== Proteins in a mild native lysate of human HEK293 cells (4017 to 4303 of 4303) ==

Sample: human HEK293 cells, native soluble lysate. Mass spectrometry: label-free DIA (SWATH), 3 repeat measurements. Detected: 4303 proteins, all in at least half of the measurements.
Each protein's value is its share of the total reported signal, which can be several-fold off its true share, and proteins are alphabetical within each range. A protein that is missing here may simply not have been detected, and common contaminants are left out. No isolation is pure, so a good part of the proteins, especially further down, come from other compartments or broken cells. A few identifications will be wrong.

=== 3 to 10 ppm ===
gene name	name
ABHD16A	Phosphatidylserine lipase ABHD16A
ACOT8	Acyl-coenzyme A thioesterase 8
ADAT2	tRNA-specific adenosine deaminase 2
AGO2	Protein argonaute-2
AGTPBP1	Cytosolic carboxypeptidase 1
ANGEL2	Protein angel homolog 2
ANK3	Ankyrin-3
ANKRD28	Serine/threonine-protein phosphatase 6 regulatory ankyrin repeat subunit A
ANKRD52	Serine/threonine-protein phosphatase 6 regulatory ankyrin repeat subunit C
ARFGEF1	Brefeldin A-inhibited guanine nucleotide-exchange protein 1
ARHGAP23	Rho GTPase-activating protein 23
ARK2N	Protein ARK2N
AS3MT	Arsenite methyltransferase
ATOX1	Copper transport protein ATOX1
ATRN	Attractin
BECN1	Beclin-1
BOLA1	BolA-like protein 1
BOP1	Ribosome biogenesis protein BOP1
BORCS7	BLOC-1-related complex subunit 7
BRD3	Bromodomain-containing protein 3
BUB1B	Mitotic checkpoint serine/threonine-protein kinase BUB1 beta
C11orf68	UPF0696 protein C11orf68
CAMSAP3	Calmodulin-regulated spectrin-associated protein 3
CCDC117	Coiled-coil domain-containing protein 117
CCNB2	G2/mitotic-specific cyclin-B2
CD44	CD44 antigen
CDC42BPB	Serine/threonine-protein kinase MRCK beta
CEBPZ	CCAAT/enhancer-binding protein zeta
CFAP36	Cilia- and flagella-associated protein 36
CKAP2	Cytoskeleton-associated protein 2
COG3	Conserved oligomeric Golgi complex subunit 3
COL4A2	Collagen alpha-2(IV) chain
CPPED1	Serine/threonine-protein phosphatase CPPED1
CTTNBP2NL	CTTNBP2 N-terminal-like protein
CUX1	Homeobox protein cut-like 1
DCP1B	mRNA-decapping enzyme 1B
DCTN5	Dynactin subunit 5
DDX10	Probable ATP-dependent RNA helicase DDX10
DDX27	Probable ATP-dependent RNA helicase DDX27
DGCR8	Microprocessor complex subunit DGCR8
DNAJC13	DnaJ homolog subfamily C member 13
DOP1B	Protein DOP1B
EEF2K	Eukaryotic elongation factor 2 kinase
EHMT1	Histone-lysine N-methyltransferase EHMT1
EHMT2	Histone-lysine N-methyltransferase EHMT2
EIF4ENIF1	Eukaryotic translation initiation factor 4E transporter
ENPP1	Ectonucleotide pyrophosphatase/phosphodiesterase family member 1
EPHX2	Bifunctional epoxide hydrolase 2
EPN2	Epsin-2
ERCC1	DNA excision repair protein ERCC-1
ERCC3	General transcription and DNA repair factor IIH helicase/translocase subunit XPB
ERCC4	DNA repair endonuclease XPF
ERI1	3'-5' exoribonuclease 1
ERLEC1	Endoplasmic reticulum lectin 1
EXOSC3	Exosome complex component RRP40
FBXO4	F-box only protein 4
FNBP4	Formin-binding protein 4
FRA10AC1	Protein FRA10AC1
FRMD6	FERM domain-containing protein 6
FXR2	RNA-binding protein FXR2
GCAT	2-amino-3-ketobutyrate coenzyme A ligase, mitochondrial
GDPD1	Lysophospholipase D GDPD1
GFER	FAD-linked sulfhydryl oxidase ALR
GOLGA4	Golgin subfamily A member 4
GPATCH8	G patch domain-containing protein 8
GSDME	Gasdermin-E
HDDC3	Guanosine-3',5'-bis(diphosphate) 3'-pyrophosphohydrolase MESH1
HEATR5B	HEAT repeat-containing protein 5B
HECTD4	Probable E3 ubiquitin-protein ligase HECTD4
HELB	DNA helicase B
HID1	Protein HID1
HIF1AN	Hypoxia-inducible factor 1-alpha inhibitor
HOMER1	Homer protein homolog 1
IFT74	Intraflagellar transport protein 74 homolog
INTS3	Integrator complex subunit 3
INTS9	Integrator complex subunit 9
IPO13	Importin-13
IQGAP3	Ras GTPase-activating-like protein IQGAP3
IRS2	Insulin receptor substrate 2
JAK1	Tyrosine-protein kinase JAK1
KCTD9	BTB/POZ domain-containing protein KCTD9
KLHDC4	Kelch domain-containing protein 4
KMT2D	Histone-lysine N-methyltransferase 2D
LIMD1	LIM domain-containing protein 1
LONP2	Lon protease homolog 2, peroxisomal
LRRFIP2	Leucine-rich repeat flightless-interacting protein 2
LUZP1	Leucine zipper protein 1
MALSU1	Mitochondrial assembly of ribosomal large subunit protein 1
MAPK12	Mitogen-activated protein kinase 12
MARK3	MAP/microtubule affinity-regulating kinase 3
MCUR1	Mitochondrial calcium uniporter regulator 1
MED17	Mediator of RNA polymerase II transcription subunit 17
MED30	Mediator of RNA polymerase II transcription subunit 30
MFAP1	Microfibrillar-associated protein 1
MGAT1	Alpha-1,3-mannosyl-glycoprotein 2-beta-N-acetylglucosaminyltransferase
MICAL3	[F-actin]-monooxygenase MICAL3
MKLN1	Muskelin
MMS22L	Protein MMS22-like
MRC2	C-type mannose receptor 2
MRPL42	Large ribosomal subunit protein mL42
MTHFS	5-formyltetrahydrofolate cyclo-ligase
MXRA7	Matrix-remodeling-associated protein 7
MYO1D	Unconventional myosin-Id
NCEH1	Neutral cholesterol ester hydrolase 1
NCOR1	Nuclear receptor corepressor 1
NID1	Nidogen-1
NR2C2AP	Nuclear receptor 2C2-associated protein
NRBF2	Nuclear receptor-binding factor 2
NSMCE1	Non-structural maintenance of chromosomes element 1 homolog
NSMCE3	Non-structural maintenance of chromosomes element 3 homolog
NSUN5	28S rRNA (cytosine-C(5))-methyltransferase
NUDT14	Uridine diphosphate glucose pyrophosphatase NUDT14
NUDT16	U8 snoRNA-decapping enzyme
NUMB	Protein numb homolog
NUMBL	Numb-like protein
OARD1	ADP-ribose glycohydrolase OARD1
OPTN	Optineurin
OTUD5	OTU domain-containing protein 5
OXR1	Oxidation resistance protein 1
PACS1	Phosphofurin acidic cluster sorting protein 1
PALM2AKAP2	PALM2-AKAP2 fusion protein
PAXBP1	PAX3- and PAX7-binding protein 1
PCF11	Pre-mRNA cleavage complex 2 protein Pcf11
PDP1	[Pyruvate dehydrogenase [acetyl-transferring]]-phosphatase 1, mitochondrial
PDS5B	Sister chromatid cohesion protein PDS5 homolog B
PIGO	GPI ethanolamine phosphate transferase 3, catalytic subunit
PLA2G15	Lysosomal phospholipase A and acyltransferase
PLEKHA1	Pleckstrin homology domain-containing family A member 1
POLR1G	DNA-directed RNA polymerase I subunit RPA34
PPFIBP1	Liprin-beta-1
PPP1R14C	Protein phosphatase 1 regulatory subunit 14C
PPP6R2	Serine/threonine-protein phosphatase 6 regulatory subunit 2
PRC1	Protein regulator of cytokinesis 1
PRKCE	Protein kinase C epsilon type
PRKRA	Interferon-inducible double-stranded RNA-dependent protein kinase activator A
PRRC2B	Protein PRRC2B
PTK2	Focal adhesion kinase 1
PTPRG	Receptor-type tyrosine-protein phosphatase gamma
RAB11FIP5	Rab11 family-interacting protein 5
RABEP2	Rab GTPase-binding effector protein 2
RAD18	E3 ubiquitin-protein ligase RAD18
RALGAPB	Ral GTPase-activating protein subunit beta
RBBP6	E3 ubiquitin-protein ligase RBBP6
RBFOX2	RNA binding protein fox-1 homolog 2
RCCD1	RCC1 domain-containing protein 1
RFC1	Replication factor C subunit 1
RFLNB	Refilin-B
RGS10	Regulator of G-protein signaling 10
RIOK1	Serine/threonine-protein kinase RIO1
RNF220	E3 ubiquitin-protein ligase RNF220
RPP38	Ribonuclease P protein subunit p38
RRAGB	Ras-related GTP-binding protein B
SAP30	Histone deacetylase complex subunit SAP30
SDHAF2	Succinate dehydrogenase assembly factor 2, mitochondrial
SDHAF4	Succinate dehydrogenase assembly factor 4, mitochondrial
SELENOS	Selenoprotein S
SH2D4A	SH2 domain-containing protein 4A
SHC1	SHC-transforming protein 1
SIAE	Sialate O-acetylesterase
SLAIN2	SLAIN motif-containing protein 2
SLC25A22	Mitochondrial glutamate carrier 1
SLC4A2	Anion exchange protein 2
SLPI	Antileukoproteinase
SMARCD2	SWI/SNF-related matrix-associated actin-dependent regulator of chromatin subfamily D member 2
SNX15	Sorting nexin-15
SNX18	Sorting nexin-18
SON	Protein SON
SORBS3	Vinexin
SPAG5	Sperm-associated antigen 5
SQLE	Squalene monooxygenase
STAU2	Double-stranded RNA-binding protein Staufen homolog 2
STX10	Syntaxin-10
STX4	Syntaxin-4
SUZ12	Polycomb protein SUZ12
SV2A	Synaptic vesicle glycoprotein 2A
TAF10	Transcription initiation factor TFIID subunit 10
TAF4	Transcription initiation factor TFIID subunit 4
TAF7	Transcription initiation factor TFIID subunit 7
TATDN3	Deoxyribonuclease TATDN3
TBC1D10A	TBC1 domain family member 10A
TBC1D24	TBC1 domain family member 24
TBL1X	F-box-like/WD repeat-containing protein TBL1X
TBL3	Transducin beta-like protein 3
TBPL1	TATA box-binding protein-like 1
TDRKH	Tudor and KH domain-containing protein
TJP1	Tight junction protein 1
TLE5	TLE family member 5
TLK1	Serine/threonine-protein kinase tousled-like 1
TM9SF1	Transmembrane 9 superfamily member 1
TMED3	Transmembrane emp24 domain-containing protein 3
TNKS1BP1	182 kDa tankyrase-1-binding protein
TONSL	Tonsoku-like protein
TP53	Cellular tumor antigen p53
TRAPPC11	Trafficking protein particle complex subunit 11
TRIAP1	TP53-regulated inhibitor of apoptosis 1
TRIO	Triple functional domain protein
TRMT61A	tRNA (adenine(58)-N(1))-methyltransferase catalytic subunit TRMT61A
TSC22D1	TSC22 domain family protein 1
TSC22D4	TSC22 domain family protein 4
TSEN2	tRNA-splicing endonuclease subunit Sen2
TTC13	Tetratricopeptide repeat protein 13
TUT4	Terminal uridylyltransferase 4
UBE2J1	Ubiquitin-conjugating enzyme E2 J1
ULK3	Serine/threonine-protein kinase ULK3
UNC119	Protein unc-119 homolog A
UNK	RING finger protein unkempt homolog
UPF2	Regulator of nonsense transcripts 2
UPF3B	Regulator of nonsense transcripts 3B
USP13	Ubiquitin carboxyl-terminal hydrolase 13
USP28	Ubiquitin carboxyl-terminal hydrolase 28
UTP14A	U3 small nucleolar RNA-associated protein 14 homolog A
UXT	Protein UXT
VPS35L	VPS35 endosomal protein-sorting factor-like
VPS41	Vacuolar protein sorting-associated protein 41 homolog
VTI1A	Vesicle transport through interaction with t-SNAREs homolog 1A
VWF	von Willebrand factor
WDR37	WD repeat-containing protein 37
WDR48	WD repeat-containing protein 48
WDR7	WD repeat-containing protein 7
WTAP	Pre-mRNA-splicing regulator WTAP
ZDHHC13	Palmitoyltransferase ZDHHC13
ZNF346	Zinc finger protein 346
ZNF638	Zinc finger protein 638

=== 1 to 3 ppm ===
symbol	protein
AIFM2	Ferroptosis suppressor protein 1
ANKRD16	Ankyrin repeat domain-containing protein 16
ANKRD54	Ankyrin repeat domain-containing protein 54
APPL2	DCC-interacting protein 13-beta
ARNT	Aryl hydrocarbon receptor nuclear translocator
ARSA	Arylsulfatase A
BCAP29	B-cell receptor-associated protein 29
BLTP3A	Bridge-like lipid transfer protein family member 3A
BTD	Biotinidase
C1orf198	Uncharacterized protein C1orf198
CEP170B	Centrosomal protein of 170 kDa protein B
CHTF18	Chromosome transmission fidelity protein 18 homolog
COMMD2	COMM domain-containing protein 2
DDX24	ATP-dependent RNA helicase DDX24
EHBP1	EH domain-binding protein 1
EPHB2	Ephrin type-B receptor 2
ERCC5	DNA excision repair protein ERCC-5
ERF	ETS domain-containing transcription factor ERF
ESPL1	Separin
FAM120A	Constitutive coactivator of PPAR-gamma-like protein 1
FAM234B	Protein FAM234B
FARP1	FERM, ARHGEF and pleckstrin domain-containing protein 1
FBLN1	Fibulin-1
FSTL1	Follistatin-related protein 1
FYCO1	FYVE and coiled-coil domain-containing protein 1
GGA3	ADP-ribosylation factor-binding protein GGA3
GLCCI1	Glucocorticoid-induced transcript 1 protein
GPRIN1	G protein-regulated inducer of neurite outgrowth 1
GSTCD	Glutathione S-transferase C-terminal domain-containing protein
H6PD	GDH/6PGL endoplasmic bifunctional protein
HMOX1	Heme oxygenase 1
INTS1	Integrator complex subunit 1
INTS14	Integrator complex subunit 14
INTS2	Integrator complex subunit 2
JAM3	Junctional adhesion molecule C
JMY	Junction-mediating and -regulatory protein
LIMS1	LIM and senescent cell antigen-like-containing domain protein 1
MAP4K4	Mitogen-activated protein kinase kinase kinase kinase 4
MTMR14	Phosphatidylinositol-3,5-bisphosphate 3-phosphatase MTMR14
MYO19	Unconventional myosin-XIX
NABP2	SOSS complex subunit B1
NBN	Nibrin
NEDD4	E3 ubiquitin-protein ligase NEDD4
NFXL1	NF-X1-type zinc finger protein NFXL1
NUBPL	Iron-sulfur cluster transfer protein NUBPL
OBSL1	Obscurin-like protein 1
OSBPL10	Oxysterol-binding protein-related protein 10
OSBPL3	Oxysterol-binding protein-related protein 3
PIGG	GPI ethanolamine phosphate transferase 2, catalytic subunit
PLEKHA5	Pleckstrin homology domain-containing family A member 5
RFX5	DNA-binding protein RFX5
RNF25	E3 ubiquitin-protein ligase RNF25
SORBS1	Sorbin and SH3 domain-containing protein 1
SPRYD4	SPRY domain-containing protein 4
SRR	Serine racemase
TAF6	Transcription initiation factor TFIID subunit 6
THRAP3	Thyroid hormone receptor-associated protein 3
TMEM106B	Transmembrane protein 106B
VAMP4	Vesicle-associated membrane protein 4
VPS37B	Vacuolar protein sorting-associated protein 37B
WDR36	WD repeat-containing protein 36
WRAP73	WD repeat-containing protein WRAP73

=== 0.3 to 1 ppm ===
gene name	description
MAGI3	Membrane-associated guanylate kinase, WW and PDZ domain-containing protein 3
OSBPL2	Oxysterol-binding protein-related protein 2